Proteome of the human NCI-H526 small cell lung cancer line (1 to 400 of 6800)

NCI-H526 is a catalogue small cell lung cancer line, a tumour with neuroendocrine features. It was included in the study as a reference cell line, and whole-cell proteins were measured by TMT mass spectrometry.

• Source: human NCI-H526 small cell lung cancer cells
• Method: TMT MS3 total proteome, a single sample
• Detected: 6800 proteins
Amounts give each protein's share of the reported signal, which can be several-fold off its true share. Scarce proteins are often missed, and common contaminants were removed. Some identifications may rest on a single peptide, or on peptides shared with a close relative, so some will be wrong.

| rank | symbol | amount (ppm) |
| --- | --- | --- |
| 1 | HSP90AA1 | 2800 |
| 2 | AVIL | 2700 |
| 3 | AHNAK | 2600 |
| 4 | ALDH1A1 | 2100 |
| 5 | HSPA1B | 2100 |
| 6 | SCIN | 2000 |
| 7 | ACADSB | 1800 |
| 8 | DPYSL3 | 1700 |
| 9 | DSP | 1700 |
| 10 | HSPA8 | 1700 |
| 11 | SPTBN1 | 1700 |
| 12 | STIP1 | 1600 |
| 13 | HDGF | 1600 |
| 14 | GPI | 1500 |
| 15 | LDHA | 1500 |
| 16 | HSPA4L | 1500 |
| 17 | VIL1 | 1400 |
| 18 | SPTAN1 | 1400 |
| 19 | HNRNPA3 | 1400 |
| 20 | HMGB1 | 1400 |
| 21 | TOP1 | 1400 |
| 22 | DLAT | 1400 |
| 23 | HNRNPUL2 | 1300 |
| 24 | HSPD1 | 1300 |
| 25 | NCL | 1300 |
| 26 | DDX1 | 1300 |
| 27 | MTHFD1 | 1300 |
| 28 | TALDO1 | 1300 |
| 29 | ENO1 | 1300 |
| 30 | MYO1B | 1200 |
| 31 | KRT8 | 1200 |
| 32 | SMC3 | 1200 |
| 33 | PITRM1 | 1200 |
| 34 | CRYM | 1200 |
| 35 | MDH2 | 1200 |
| 36 | IRAG2 | 1200 |
| 37 | PLCG2 | 1200 |
| 38 | HNRNPC | 1200 |
| 39 | HSP90B1 | 1200 |
| 40 | CCT5 | 1100 |
| 41 | CGN | 1100 |
| 42 | IDH2 | 1100 |
| 43 | ADAR | 1100 |
| 44 | MELTF | 1100 |
| 45 | KRT18 | 1100 |
| 46 | GAPDH | 1100 |
| 47 | ACAT1 | 1100 |
| 48 | CCT6A | 1100 |
| 49 | H2AX | 1100 |
| 50 | HNRNPUL1 | 1100 |
| 51 | ETFA | 1000 |
| 52 | IPO5 | 1000 |
| 53 | CCT3 | 1000 |
| 54 | DNAJC3 | 1000 |
| 55 | NNT | 1000 |
| 56 | GLOD4 | 990 |
| 57 | RUVBL1 | 990 |
| 58 | PA2G4 | 990 |
| 59 | XRCC5 | 990 |
| 60 | NAA15 | 980 |
| 61 | PRKDC | 980 |
| 62 | SLC27A2 | 980 |
| 63 | HSPE1 | 980 |
| 64 | NPEPPS | 980 |
| 65 | DHX9 | 970 |
| 66 | CPNE3 | 970 |
| 67 | SMARCA5 | 970 |
| 68 | SORD | 960 |
| 69 | MCM6 | 950 |
| 70 | CTPS1 | 950 |
| 71 | GSTM3 | 950 |
| 72 | ACO1 | 940 |
| 73 | TOMM70 | 940 |
| 74 | TUFM | 940 |
| 75 | PGK1 | 940 |
| 76 | ILF3 | 930 |
| 77 | SMC1A | 930 |
| 78 | DARS1 | 930 |
| 79 | RPLP0 | 920 |
| 80 | GCN1 | 920 |
| 81 | MCM4 | 920 |
| 82 | SSB | 920 |
| 83 | OPA1 | 920 |
| 84 | H2BC1 | 910 |
| 85 | PPIA | 910 |
| 86 | XRCC6 | 910 |
| 87 | IQGAP1 | 910 |
| 88 | PPAT | 900 |
| 89 | YWHAZ | 900 |
| 90 | TAGLN2 | 880 |
| 91 | NUDC | 880 |
| 92 | HYOU1 | 880 |
| 93 | ATP2A2 | 880 |
| 94 | MCM7 | 860 |
| 95 | ALDH2 | 850 |
| 96 | MCM2 | 850 |
| 97 | EEF1A2 | 850 |
| 98 | OXCT1 | 840 |
| 99 | NUMA1 | 840 |
| 100 | NOLC1 | 840 |
| 101 | ALCAM | 840 |
| 102 | LRBA | 830 |
| 103 | HSPH1 | 830 |
| 104 | MYO6 | 820 |
| 105 | PRDX1 | 810 |
| 106 | LUC7L3 | 810 |
| 107 | VARS1 | 810 |
| 108 | H1-5 | 800 |
| 109 | UBE4A | 800 |
| 110 | PDS5B | 800 |
| 111 | ECH1 | 800 |
| 112 | H1-0 | 800 |
| 113 | PABPC4 | 790 |
| 114 | PDS5A | 790 |
| 115 | CAT | 780 |
| 116 | XPO1 | 780 |
| 117 | SMARCA4 | 770 |
| 118 | ST13 | 770 |
| 119 | PFKP | 770 |
| 120 | LRPPRC | 770 |
| 121 | SART3 | 770 |
| 122 | PRPF8 | 770 |
| 123 | DCPS | 770 |
| 124 | ETF1 | 760 |
| 125 | PHGDH | 760 |
| 126 | CNOT1 | 760 |
| 127 | AP2B1 | 750 |
| 128 | HNRNPR | 750 |
| 129 | BMX | 740 |
| 130 | NPM1 | 740 |
| 131 | LARS1 | 740 |
| 132 | FLNB | 740 |
| 133 | THRAP3 | 740 |
| 134 | TIPRL | 740 |
| 135 | EEF1D | 740 |
| 136 | PTMA | 730 |
| 137 | SF3B2 | 730 |
| 138 | ANXA1 | 730 |
| 139 | SNRNP200 | 730 |
| 140 | LTA4H | 730 |
| 141 | RPS27A | 720 |
| 142 | TPI1 | 720 |
| 143 | NAP1L4 | 720 |
| 144 | RACK1 | 720 |
| 145 | MT1G | 720 |
| 146 | YARS1 | 720 |
| 147 | EIF3J | 720 |
| 148 | DIAPH1 | 720 |
| 149 | RBM47 | 720 |
| 150 | H3C1 | 710 |
| 151 | MCM5 | 710 |
| 152 | TFRC | 710 |
| 153 | LMNB1 | 710 |
| 154 | FUBP1 | 710 |
| 155 | TPP2 | 710 |
| 156 | CCT8 | 710 |
| 157 | PAICS | 710 |
| 158 | ACTN4 | 700 |
| 159 | AACS | 700 |
| 160 | ALDH9A1 | 700 |
| 161 | CYCS | 690 |
| 162 | EIF3A | 690 |
| 163 | TP53BP1 | 690 |
| 164 | TPR | 690 |
| 165 | ZMPSTE24 | 680 |
| 166 | RRM1 | 680 |
| 167 | NME2 | 680 |
| 168 | HNRNPU | 680 |
| 169 | CCT7 | 680 |
| 170 | HNRNPA1 | 680 |
| 171 | PEBP1 | 680 |
| 172 | HUWE1 | 670 |
| 173 | H4C1 | 670 |
| 174 | UGDH | 670 |
| 175 | CTTN | 670 |
| 176 | ACYP1 | 660 |
| 177 | RTRAF | 660 |
| 178 | ALDOA | 660 |
| 179 | IMPA1 | 660 |
| 180 | PSIP1 | 660 |
| 181 | UBA1 | 660 |
| 182 | SYNCRIP | 650 |
| 183 | RPL3 | 650 |
| 184 | CCT2 | 650 |
| 185 | DDX23 | 650 |
| 186 | SF3B1 | 650 |
| 187 | TUBA4A | 650 |
| 188 | LIG3 | 650 |
| 189 | CAND1 | 640 |
| 190 | MT1F | 640 |
| 191 | CCT4 | 640 |
| 192 | ASNS | 640 |
| 193 | PPP6R3 | 640 |
| 194 | NSF | 640 |
| 195 | RAB7A | 640 |
| 196 | EIF2S2 | 640 |
| 197 | RPL23A | 640 |
| 198 | RANBP2 | 640 |
| 199 | DDX21 | 630 |
| 200 | EIF2S3 | 630 |
| 201 | CLTC | 630 |
| 202 | GTF2I | 630 |
| 203 | PCBP1 | 630 |
| 204 | TXNRD1 | 630 |
| 205 | ANP32E | 630 |
| 206 | UQCRC1 | 630 |
| 207 | ME2 | 630 |
| 208 | DDX17 | 630 |
| 209 | USP7 | 620 |
| 210 | TLN2 | 620 |
| 211 | FKBP3 | 620 |
| 212 | CSE1L | 620 |
| 213 | HSP90AB1 | 620 |
| 214 | HNRNPK | 610 |
| 215 | MYH14 | 610 |
| 216 | RBMXL1 | 610 |
| 217 | HNRNPAB | 610 |
| 218 | CHD4 | 610 |
| 219 | RNASEH2B | 610 |
| 220 | KTN1 | 610 |
| 221 | VBP1 | 610 |
| 222 | MACF1 | 600 |
| 223 | UQCRFS1 | 600 |
| 224 | LETM1 | 600 |
| 225 | DHX15 | 600 |
| 226 | RAN | 600 |
| 227 | MSH6 | 600 |
| 228 | SFPQ | 600 |
| 229 | ETFB | 600 |
| 230 | ENO3 | 600 |
| 231 | RBM39 | 600 |
| 232 | EPCAM | 600 |
| 233 | TOP2B | 600 |
| 234 | SRRT | 600 |
| 235 | UBE2N | 600 |
| 236 | SMS | 590 |
| 237 | H1-10 | 590 |
| 238 | PPP1CC | 590 |
| 239 | ADNP | 580 |
| 240 | EIF5 | 580 |
| 241 | MCM3 | 580 |
| 242 | ACLY | 580 |
| 243 | CISD1 | 580 |
| 244 | RBM14 | 580 |
| 245 | CUL4B | 580 |
| 246 | DDX18 | 580 |
| 247 | HNRNPD | 580 |
| 248 | PRRC2C | 580 |
| 249 | HDLBP | 580 |
| 250 | NUP210 | 580 |
| 251 | PDIA3 | 580 |
| 252 | TRIM33 | 570 |
| 253 | POGZ | 570 |
| 254 | SHMT2 | 570 |
| 255 | SSRP1 | 570 |
| 256 | SARS2 | 570 |
| 257 | SMARCC2 | 570 |
| 258 | RCC2 | 570 |
| 259 | PPIH | 570 |
| 260 | EIF3C | 570 |
| 261 | EIF2A | 570 |
| 262 | CAPN1 | 570 |
| 263 | NOP58 | 570 |
| 264 | PRDX3 | 560 |
| 265 | FARSB | 560 |
| 266 | TCP1 | 560 |
| 267 | CLGN | 560 |
| 268 | GCLC | 560 |
| 269 | SMC2 | 560 |
| 270 | OSBP | 560 |
| 271 | MTA2 | 560 |
| 272 | KIF1A | 560 |
| 273 | RPS3A | 560 |
| 274 | AKR1C3 | 560 |
| 275 | MATR3 | 560 |
| 276 | SMARCC1 | 550 |
| 277 | PRDX5 | 550 |
| 278 | CYRIB | 550 |
| 279 | PSMA1 | 550 |
| 280 | ANP32A | 550 |
| 281 | G6PD | 550 |
| 282 | MACROH2A1 | 550 |
| 283 | SDHA | 550 |
| 284 | TRMT10C | 540 |
| 285 | RPA1 | 540 |
| 286 | FKBP5 | 540 |
| 287 | PKM | 540 |
| 288 | METAP1 | 540 |
| 289 | GOT1 | 540 |
| 290 | UBTF | 540 |
| 291 | SUPT16H | 540 |
| 292 | ANXA5 | 540 |
| 293 | H2AC7 | 540 |
| 294 | RPS2 | 540 |
| 295 | AIFM1 | 540 |
| 296 | GGCT | 540 |
| 297 | SUCLG1 | 530 |
| 298 | RBM26 | 530 |
| 299 | CUL3 | 530 |
| 300 | PPIB | 530 |
| 301 | UBE2M | 530 |
| 302 | UBA6 | 530 |
| 303 | ARCN1 | 530 |
| 304 | ATP5F1B | 530 |
| 305 | UBAP2L | 520 |
| 306 | PPA2 | 520 |
| 307 | SUGT1 | 520 |
| 308 | ATIC | 520 |
| 309 | MDH1 | 520 |
| 310 | EIF4G2 | 520 |
| 311 | EIF2S1 | 520 |
| 312 | EIF2B1 | 520 |
| 313 | PGAM1 | 520 |
| 314 | CFL1 | 520 |
| 315 | THYN1 | 510 |
| 316 | AKR1B1 | 510 |
| 317 | HADHA | 510 |
| 318 | CTNNA1 | 510 |
| 319 | CAD | 510 |
| 320 | ACIN1 | 510 |
| 321 | PDAP1 | 510 |
| 322 | RPS3 | 510 |
| 323 | RPL18A | 510 |
| 324 | SMC4 | 510 |
| 325 | PDIA6 | 510 |
| 326 | HMBS | 510 |
| 327 | CPT1A | 510 |
| 328 | COPS4 | 510 |
| 329 | MTA1 | 510 |
| 330 | CUL5 | 510 |
| 331 | TRIM29 | 510 |
| 332 | RBM10 | 500 |
| 333 | AK3 | 500 |
| 334 | RDX | 500 |
| 335 | RPN1 | 500 |
| 336 | AHCY | 500 |
| 337 | PREP | 500 |
| 338 | JUP | 500 |
| 339 | EIF3B | 500 |
| 340 | AK2 | 500 |
| 341 | CARS1 | 500 |
| 342 | EPRS1 | 500 |
| 343 | GDI1 | 500 |
| 344 | HCFC1 | 500 |
| 345 | API5 | 500 |
| 346 | CAPRIN1 | 500 |
| 347 | ACO2 | 500 |
| 348 | SRP72 | 500 |
| 349 | TUBB3 | 500 |
| 350 | CEBPZ | 500 |
| 351 | GFPT1 | 490 |
| 352 | CLMN | 490 |
| 353 | KHSRP | 490 |
| 354 | HNRNPA0 | 490 |
| 355 | H1-3 | 490 |
| 356 | POU2F1 | 490 |
| 357 | CSDE1 | 490 |
| 358 | CD2AP | 490 |
| 359 | GOT2 | 490 |
| 360 | MSH2 | 490 |
| 361 | RAB1A | 490 |
| 362 | PSMA6 | 490 |
| 363 | GSTP1 | 490 |
| 364 | HMGN2 | 490 |
| 365 | NUP93 | 490 |
| 366 | DDX3X | 490 |
| 367 | SMAP2 | 490 |
| 368 | CACYBP | 490 |
| 369 | BDH1 | 490 |
| 370 | PIN4 | 490 |
| 371 | KDM1A | 480 |
| 372 | HMGB2 | 480 |
| 373 | PTMS | 480 |
| 374 | COPG1 | 480 |
| 375 | EHD1 | 480 |
| 376 | EIF4B | 480 |
| 377 | KPNB1 | 480 |
| 378 | MDC1 | 480 |
| 379 | ALDH1B1 | 480 |
| 380 | BZW2 | 480 |
| 381 | EIF3L | 480 |
| 382 | DHX36 | 480 |
| 383 | POLR2A | 480 |
| 384 | IGF2BP3 | 480 |
| 385 | PNPT1 | 480 |
| 386 | CRMP1 | 480 |
| 387 | RTCB | 480 |
| 388 | WDR1 | 470 |
| 389 | DIDO1 | 470 |
| 390 | SAFB2 | 470 |
| 391 | NSUN2 | 470 |
| 392 | CHORDC1 | 470 |
| 393 | TES | 470 |
| 394 | PGK2 | 470 |
| 395 | RPS23 | 470 |
| 396 | EIF4A3 | 470 |
| 397 | SDHB | 470 |
| 398 | AFG3L2 | 470 |
| 399 | ARHGEF2 | 470 |
| 400 | LONP1 | 470 |

The actin-regulating villin-family proteins advillin, villin-1 and scinderin rank near the top. Advillin and villin-1 are markers of tuft cells, which fits the tuft-cell-like character reported for this line. The epithelial keratins 8 and 18 and desmoplakin are also prominent.